Homo sapiens TRIM24 – Transcription intermediary factor 1-alpha (entries 1 to 277 of 554)

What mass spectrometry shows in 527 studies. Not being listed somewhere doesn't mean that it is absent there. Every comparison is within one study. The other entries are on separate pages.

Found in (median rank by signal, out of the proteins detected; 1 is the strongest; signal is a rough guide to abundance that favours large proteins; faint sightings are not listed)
* stem cell-derived cerebral organoids; rank 990 of 5600 (1 study)
* naive pluripotent stem cells; rank 880 of 4300 (1 study)
* embryoid bodies; rank 1200 of 7200 (1 study)
* TEX cells; rank 1100 of 6800 (1 study)
* embryonic stem cells; rank 1200 of 7100 (6 studies, 510 to 3200)
* iPSC-derived neural cells; rank 1300 of 8300 (1 study)
* Mast97 cells; rank 1400 of 8700 (1 study)
* KBM-7 cells; rank 1400 of 7500 (1 study)
* iPSC-derived neuronal cells; rank 1400 of 7600 (1 study)
* MAST109 cells; rank 1500 of 8700 (1 study)
* intestinal epithelial cell monolayers; rank 1200 of 5500 (1 study)
* induced pluripotent stem cells; rank 1400 of 7200 (19 studies, middle half 1200 to 1700)
* iPS cells; rank 960 of 3400 (5 studies, 520 to 2800)
* hESC-derived organoids; rank 1400 of 7200 (1 study)
* RC-K8 cells; rank 1500 of 7800 (1 study)
* OPM-2 cells; rank 1600 of 8100 (1 study)
* SK-MEL-2 cells; rank 1400 of 6600 (1 study)
* KCNR cells; rank 1700 of 8700 (1 study)
* H9 embryonic stem cells; rank 1300 of 4600 (1 study)
* D283 Med cells; rank 1900 of 9600 (1 study)
* GSC456 glioblastoma stem cells; rank 1600 of 7000 (1 study)
* Merkel cell carcinoma xenograft tumor (Homo sapiens with Mus musculus); rank 2100 of 11000 (1 study)
* LM2 cells; rank 1800 of 7400 (1 study)
* neural progenitor cells; rank 1800 of 7300 (3 studies, 1300 to 2400)
* MOLT-4 cells; rank 1600 of 5600 (2 studies, 930 to 2200)
* ovarian clear cell carcinoma cells; rank 1700 of 6100 (1 study)
* Huh7 cells (Homo sapiens with SARS coronavirus); rank 1800 of 6500 (1 study)
* Huh7 cells; rank 1900 of 7500 (8 studies, middle half 1400 to 2400)
* iPSC-derived cardiomyocyte differentiation culture; rank 1500 of 4400 (1 study)
* OCI-Ly1 cells; rank 2100 of 7900 (1 study)
* cortical plate; rank 1200 of 2600 (1 study)
* MEL202 R625G-DEG cells; rank 2100 of 7900 (1 study)
* iPSC-derived cardiac cells; rank 1900 of 6800 (1 study)
* ChiPS4 cells; rank 1500 of 3900 (1 study)
* Huh7 cells (Homo sapiens with Severe acute respiratory syndrome coronavirus 2); rank 2100 of 7600 (1 study)
* trophectoderm-like cells; rank 2200 of 8600 (1 study)
* T-ALL cells; rank 2100 of 7500 (1 study)
* ventricular zone; rank 1300 of 2600 (1 study)
* enteroids; rank 2000 of 6300 (1 study)
* induced neurons; rank 2200 of 7600 (3 studies, 2100 to 2800)
* glioma stem cells; rank 2200 of 7000 (3 studies, 1900 to 3100)
* A-498 cells; rank 2200 of 7400 (1 study)
* neural stem cells; rank 2400 of 8400 (2 studies, 1500 to 3300)
* THP-1 macrophages (Homo sapiens with Vaccinia virus); rank 2200 of 7200 (1 study)
* 293T cells (Homo sapiens with Severe acute respiratory syndrome coronavirus 2); rank 2300 of 7600 (1 study)
* frontal lobe; rank 1500 of 3000 (1 study)
* Huh7 cells (Homo sapiens with MERS coronavirus); rank 2200 of 6900 (1 study)
* 293T cells; rank 2400 of 7600 (1 study)
* HL-60 cells; rank 2100 of 5700 (3 studies, 1400 to 3300)
* Flp-In T-REx 293 cells; rank 2500 of 8300 (1 study)
* ALL-SIL cells; rank 1600 of 3300 (1 study)
* MDA-MB-468 cells; rank 2300 of 6700 (3 studies, 1800 to 3100)
* SH-SY5Y cells; rank 2400 of 7500 (12 studies, middle half 2100 to 2800)
* BT-20 cells; rank 2500 of 8100 (1 study)
* pluripotent stem cells; rank 2200 of 5600 (1 study)
* HAP1 cells; rank 2400 of 7100 (11 studies, middle half 1900 to 2600)
* neurons; rank 2200 of 5800 (1 study)
* A2780 cells; rank 2500 of 7600 (2 studies, 1000 to 4100)
* patient-derived glioblastoma cells; rank 1900 of 4100 (1 study)
* LOUCY cells; rank 1800 of 3600 (1 study)
* KARPAS-45 cells; rank 1700 of 3400 (1 study)
* LNCaP AI cells; rank 2400 of 6700 (1 study)
* MDA-MB-231-LM2 cells; rank 2200 of 5600 (1 study)
* neural stem cell spheroids; rank 1500 of 2600 (1 study)
* CD34+ hematopoietic stem/progenitor cells; rank 2500 of 7000 (1 study)
* double-positive cells; rank 2300 of 5800 (1 study)
* Kasumi-1 cells; rank 2000 of 4500 (3 studies, 1800 to 2500)
* dermal microvascular endothelial cells; rank 2400 of 6500 (1 study)
* prostate tumor orthograft (Homo sapiens with Mus musculus); rank 1600 of 3000 (1 study)
* acute myeloid leukemia cells; rank 2000 of 4300 (1 study)
* HEK293T cells (Homo sapiens with Severe acute respiratory syndrome coronavirus 2); rank 2200 of 5200 (1 study)
* Ishikawa cells; rank 2500 of 6800 (1 study)
* OCI-AML3 cells; rank 2200 of 5200 (2 studies, 1500 to 2900)
* LP-1 cells; rank 2800 of 8100 (1 study)
* HSB-2 cells; rank 1800 of 3300 (1 study)
* HepG2 cells; rank 2600 of 6700 (17 studies, middle half 2300 to 3100)
* lentoid bodies; rank 2900 of 8700 (1 study)
* fibroblasts (Homo sapiens with Human betaherpesvirus 5); rank 2600 of 6900 (1 study)
* NLF cells; rank 1900 of 3600 (1 study)
* glioblastoma cells; rank 2700 of 7200 (1 study)
* VCaP cells; rank 2500 of 6300 (2 studies, 2500 to 2600)
* Hep3B2.1-7 cells; rank 2600 of 6600 (1 study)
* HT-1080 cells; rank 3000 of 8500 (2 studies, 2600 to 3400)
* peripheral blood leukemia cells; rank 2400 of 5600 (3 studies, 2000 to 2600)
* 1321N1 cells; rank 3400 of 11000 (1 study)
* P12-ICHIKAWA cells; rank 1900 of 3300 (1 study)
* HaCaT cells (Homo sapiens with Human alphaherpesvirus 1); rank 2600 of 6600 (1 study)
* telencephalic organoids; rank 2500 of 5900 (1 study)
* NT2-D1 cells; rank 2300 of 4800 (1 study)
* MFM223 and MDA-MB-231 cells; rank 2700 of 6900 (1 study)
* SK-N-BE(2) cells (Homo sapiens with Human alphaherpesvirus 3); rank 2400 of 5600 (1 study)
* cardiac organoids; rank 2400 of 5200 (2 studies, 1100 to 3600)
* iPSC-derived midbrain progenitor cells; rank 2700 of 6700 (1 study)
* WaGa cells (Homo sapiens with Merkel cell polyomavirus); rank 2100 of 4200 (1 study)
* JJN-3 cells; rank 3100 of 8400 (1 study)
* UT-7 cells; rank 2600 of 5900 (1 study)
* granulosa cells; rank 2600 of 5700 (1 study)
* colorectal cancer organoids; rank 2700 of 6300 (2 studies, 1600 to 3800)
* MCF-7 cells; rank 2700 of 6400 (20 studies, middle half 2100 to 3200)
* pluripotent stem cell-derived neurons; rank 2200 of 4100 (1 study)
* COR-L24 cells; rank 3200 of 8500 (1 study)
* medulloblastoma; rank 3100 of 7700 (2 studies, 3000 to 3200)
* HCT-15 cells; rank 2700 of 5900 (2 studies, 2600 to 2800)
* SUM159PT cells; rank 2800 of 6400 (2 studies, 2600 to 3000)
* NCI-H929 cells; rank 3200 of 8500 (1 study)
* THP-1 macrophages; rank 2800 of 6300 (2 studies, 1700 to 3800)
* medulloblastoma tumor; rank 3200 of 8300 (1 study)
* ME-1 cells; rank 2700 of 5800 (1 study)
* MOLT-16 cells; rank 2100 of 3400 (1 study)
* brain organoids (Homo sapiens with Oropouche virus); rank 2600 of 5200 (1 study)
* SK-BR-3 cells; rank 2700 of 5700 (2 studies, 2100 to 3300)
* ML-2 cells; rank 2700 of 5800 (1 study)
* NB1 cells; rank 3300 of 8300 (2 studies, 2200 to 4400)
* MCF7 and T47D cells; rank 3100 of 7400 (1 study)
* KYSE-270 cells; rank 3300 of 8300 (1 study)
* cancer cell lines; rank 3000 of 6900 (2 studies, 1900 to 4100)
* cerebral organoids; rank 3000 of 6800 (5 studies, 2000 to 3300)
* THP-1 cells; rank 2800 of 6100 (10 studies, middle half 2600 to 3500)
* HEK293T cells; rank 2800 of 5800 (31 studies, middle half 2000 to 3100)
* HPB-ALL cells; rank 2100 of 3200 (1 study)
* SK-MEL-28 cells; rank 3800 of 11000 (1 study)
* HEL92.1.7 cells; rank 2800 of 5800 (1 study)
* CCRF-CEM cells; rank 2200 of 3600 (1 study)
* AML cells; rank 2800 of 5700 (3 studies, 2000 to 4000)
* RS4;11 cells; rank 2800 of 5800 (1 study)
* iPSC-derived neurons; rank 3100 of 6900 (5 studies, 1900 to 4400)
* SEM cells; rank 3400 of 8100 (1 study)
* Huh1 cells; rank 2900 of 5900 (2 studies, 1900 to 3800)
* A673 cells; rank 3000 of 6300 (1 study)
* K029A cells; rank 3100 of 6600 (1 study)
* T2 cells; rank 2600 of 4700 (1 study)
* cultured cancer cells; rank 3400 of 8300 (1 study)
* KM12 cells; rank 3100 of 6700 (1 study)
* HEK293 cells; rank 3200 of 7100 (29 studies, middle half 2500 to 3800)
* K562 cells; rank 3000 of 6200 (17 studies, middle half 2200 to 3500)
* PEER cells; rank 2200 of 3400 (1 study)
* peripheral blood AML blasts; rank 2900 of 5500 (1 study)
* cortical organoids; rank 2900 of 5400 (2 studies, 2300 to 3400)
* HEL cells; rank 2900 of 5500 (1 study)
* A549 cells (Homo sapiens with Influenza A virus); rank 3600 of 8800 (2 studies, 3400 to 3900)
* differentiated neural progenitor cells; rank 3000 of 5900 (1 study)
* 2102Ep cells; rank 2200 of 3200 (1 study)
* Mono-Mac-6 cells; rank 3000 of 6000 (1 study)
* peripheral blood leukocytes; rank 2500 of 4100 (1 study)
* TT cells; rank 3500 of 8100 (1 study)
* U1 cells (Homo sapiens with Human immunodeficiency virus 1); rank 3100 of 6400 (1 study)
* NCI-H1975 cells; rank 3500 of 7900 (1 study)
* HFFF-TERT fibroblasts (Homo sapiens with Human betaherpesvirus 5); rank 3300 of 7000 (2 studies, 3200 to 3300)
* TIG-3 cells; rank 3200 of 6700 (1 study)
* 22Rv1 cells; rank 3000 of 6000 (5 studies, 2000 to 3600)
* skin-derived mast cells; rank 2500 of 4100 (1 study)
* PeTa cells; rank 2400 of 3700 (1 study)
* prostate cancer organoids; rank 3300 of 7100 (1 study)
* LS180 cells; rank 4100 of 11000 (1 study)
* hepatic progenitor cells; rank 2300 of 3400 (1 study)
* BeWo b30 cells; rank 2300 of 3300 (1 study)
* PL-21 cells; rank 3000 of 5700 (1 study)
* U2OS cells; rank 3400 of 7400 (5 studies, 2800 to 5600)
* BT-474 cells; rank 3000 of 5800 (4 studies, 2000 to 4600)
* OV231 cells; rank 3400 of 7200 (1 study)
* MV4-11 cells; rank 3300 of 6700 (5 studies, 2300 to 4800)
* Ramos cells; rank 3300 of 6600 (1 study)
* iPSC-derived dopaminergic neurons; rank 3800 of 8800 (1 study)
* SNU-423 cells; rank 3300 of 6600 (1 study)
* MM6 cells; rank 3100 of 5900 (1 study)
* NCI-H660 cells; rank 3900 of 9500 (1 study)
* T-REx-293 cells; rank 3400 of 7100 (2 studies, 3000 to 3700)
* HMC3 cells; rank 3600 of 8100 (2 studies, 3300 to 3900)
* NB4 cells; rank 3100 of 6000 (1 study)
* HepAD38 cells; rank 2700 of 4400 (1 study)
* Burkitt lymphoma tumor; rank 2800 of 4900 (1 study)
* SK-N-BE(2) cells; rank 3300 of 6600 (2 studies, 2500 to 4100)
* OCI-AML2 cells; rank 2900 of 5200 (2 studies, 2600 to 3200)
* BT-549 cells; rank 3200 of 6100 (2 studies, 2900 to 3500)
* kidney organoids; rank 2400 of 3500 (1 study)
* iPSC-derived cardioids; rank 2800 of 4600 (1 study)
* MM.1S cells; rank 3400 of 6900 (4 studies, 3100 to 4100)
* HT-29 cells; rank 3700 of 8300 (4 studies, 2800 to 5000)
* Flp-In 293 cells; rank 3600 of 7700 (1 study)
* U937 cells; rank 3000 of 5400 (6 studies, 1800 to 3500)
* MIA PaCa-2 cells; rank 3400 of 6500 (4 studies, 1800 to 3500)
* PLB-985 cells; rank 3200 of 5900 (1 study)
* CD34+ bone marrow cells; rank 2700 of 4100 (1 study)
* iPSC-derived retinal pigment epithelium; rank 3600 of 7600 (1 study)
* A549-ACE2 cells; rank 3200 of 5700 (2 studies, 2700 to 3600)
* H460 cells; rank 3400 of 6500 (1 study)
* EOL-1 cells; rank 3200 of 5900 (1 study)
* ARPE-19 cells; rank 3800 of 8300 (1 study)
* renal proximal tubular epithelial cells (Homo sapiens with BK polyomavirus); rank 3600 of 7500 (1 study)
* LM3 cells; rank 3100 of 5300 (1 study)
* renal proximal tubular epithelial cells; rank 3700 of 7500 (1 study)
* lymphoma cell lines; rank 4100 of 9100 (1 study)
* SW620 cells; rank 3500 of 6700 (4 studies, 2400 to 4100)
* OCI-AML5 cells; rank 3300 of 5900 (1 study)
* mammary xenograft tumor (Homo sapiens with Mus musculus); rank 3900 of 8100 (1 study)
* prostate cancer cells; rank 4200 of 9600 (1 study)
* MUTZ-3 cells; rank 2800 of 4200 (1 study)
* SCC13 cells; rank 2900 of 4400 (1 study)
* THP-1 cells (Homo sapiens with Semliki Forest virus); rank 3000 of 4900 (1 study)
* A549-ACE2 cells (Homo sapiens with Severe acute respiratory syndrome coronavirus 2); rank 3300 of 5700 (2 studies, 2800 to 3700)
* urothelial cells (Homo sapiens with BK polyomavirus); rank 3800 of 7500 (1 study)
* KM12L4a cells; rank 3300 of 5600 (1 study)
* induced hepatocytes; rank 3300 of 5900 (1 study)
* EBC-1 cells; rank 3700 of 7100 (1 study)
* SCaBER cells; rank 3200 of 5400 (1 study)
* KG-1 cells; rank 3400 of 6000 (1 study)
* placenta barrier model; rank 3700 of 7200 (1 study)
* SU.86.86 cells; rank 3900 of 7900 (1 study)
* HFFF-TERT fibroblasts (Homo sapiens with human cytomegalovirus); rank 3800 of 7300 (1 study)
* mammary epithelial and breast cancer cell lines; rank 2900 of 4300 (1 study)
* urothelial cells; rank 3900 of 7500 (1 study)
* trophoblast stem cells; rank 3200 of 5200 (2 studies, 2800 to 3600)
* OVCAR-3 cells; rank 4100 of 8700 (2 studies, 3500 to 4800)
* diffuse intrinsic pontine glioma cells; rank 2900 of 4100 (1 study)
* SET-2 cells; rank 3400 of 5900 (1 study)
* Ewing sarcoma xenograft tumors (Homo sapiens with Mus musculus); rank 3300 of 5600 (1 study)
* CD4+ T cells; rank 4000 of 7700 (2 studies, 3400 to 4500)
* OVCAR-8 cells; rank 3700 of 6600 (1 study)
* RKO cells; rank 3600 of 6500 (4 studies, 1700 to 4300)
* PANC-1 cells; rank 4000 of 7800 (3 studies, 3500 to 5500)
* A375 cells; rank 3900 of 7400 (6 studies, 2700 to 5100)
* SW480 cells; rank 3900 of 7400 (6 studies, 3200 to 5000)
* iPSC-derived astrocytes; rank 3300 of 5200 (1 study)
* SIG-M5 cells; rank 3500 of 5800 (1 study)
* iPSC-derived cardiomyocytes; rank 3600 of 6200 (3 studies, 1600 to 3900)
* foreskin fibroblasts; rank 3900 of 7200 (1 study)
* Caco-2 cells (Homo sapiens with Severe acute respiratory syndrome coronavirus 2); rank 3300 of 5200 (3 studies, 2400 to 3300)
* OECM-1 cells; rank 3800 of 6700 (1 study)
* mobilized peripheral blood CD34+ cells; rank 4200 of 8300 (1 study)
* mesangial cells; rank 3800 of 6800 (1 study)
* KM12C cells; rank 3800 of 6800 (1 study)
* PSN1 cells; rank 4400 of 8900 (1 study)
* MDA-MB-231 cells; rank 3700 of 6300 (10 studies, middle half 3500 to 3900)
* cultured breast cell line; rank 3900 of 6900 (1 study)
* GP2d cells; rank 3700 of 6200 (1 study)
* MD55A3 cells; rank 4100 of 7700 (1 study)
* IGROV1 cells; rank 3400 of 5200 (1 study)
* DLD-1 cells; rank 4400 of 8900 (3 studies, 4400 to 5200)
* A549 cells; rank 4000 of 7400 (13 studies, middle half 3600 to 4700)
* SW1463 cells; rank 4300 of 8600 (1 study)
* Jurkat cells; rank 3900 of 7000 (4 studies, 3100 to 4700)
* gastric cancer cell lines; rank 4100 of 7500 (1 study)
* A549-hACE2 cells; rank 3900 of 6700 (1 study)
* fibroblasts; rank 4000 of 7300 (3 studies, 3900 to 4700)
* Caco-2 cells; rank 4000 of 7100 (2 studies, 3300 to 4600)
* PEO1 cells; rank 3700 of 6300 (1 study)
* KG-1a cells; rank 3700 of 6000 (1 study)
* KMS-34 cells; rank 3200 of 4700 (1 study)
* lung; rank 4200 of 7800 (2 studies, 2200 to 6100)
* HEK293 Flp-In cells; rank 4400 of 8400 (1 study)
* HCT116 cells; rank 4000 of 7000 (12 studies, middle half 3300 to 4500)
* PNT1A cells; rank 3500 of 5300 (1 study)
* giant cell tumor of bone cells; rank 4000 of 7000 (1 study)
* NCI-H292 cells; rank 3700 of 6000 (1 study)
* HCCLM3 cells; rank 3700 of 5800 (1 study)
* fibroblasts (Homo sapiens with Murine respirovirus); rank 4100 of 7300 (1 study)
* cardiac endothelial cells; rank 4400 of 8400 (1 study)
* NCI-H1568 cells; rank 4100 of 7200 (1 study)
* A549-hACE2 cells (Homo sapiens with Severe acute respiratory syndrome coronavirus 2); rank 4000 of 6700 (1 study)
* KM12SM cells; rank 4000 of 6700 (1 study)
* H4 cells; rank 3500 of 5100 (1 study)
* 1BR3-hTERT cells; rank 4200 of 7400 (1 study)
* Hs 578T cells; rank 3600 of 5500 (1 study)
* Calu-3 cells (Homo sapiens with Severe acute respiratory syndrome coronavirus 2); rank 4200 of 7400 (3 studies, 3600 to 5000)
* SKM-1 cells; rank 3800 of 6000 (1 study)
* MOLM-13 cells; rank 4300 of 7600 (2 studies, 3700 to 4900)
* brain; rank 3900 of 6300 (1 study)
* BE(2)-C cells; rank 4200 of 7400 (1 study)
* LNCaP cells; rank 4000 of 6600 (3 studies, 3700 to 4400)
* JeKo-1 cells; rank 3700 of 5500 (1 study)
* kidney endothelial cells; rank 4600 of 8500 (1 study)
* PC-3 cells; rank 4300 of 7500 (4 studies, 4200 to 4500)
* Calu-3 cells; rank 4300 of 7400 (2 studies, 3400 to 5200)
* HFFF2 cells (Homo sapiens with Human betaherpesvirus 5); rank 4100 of 6800 (1 study)
* osteosarcoma cells; rank 4200 of 7100 (1 study)
* OV81.2 cells; rank 4300 of 7200 (1 study)
* VL-17A cells; rank 4000 of 6100 (1 study)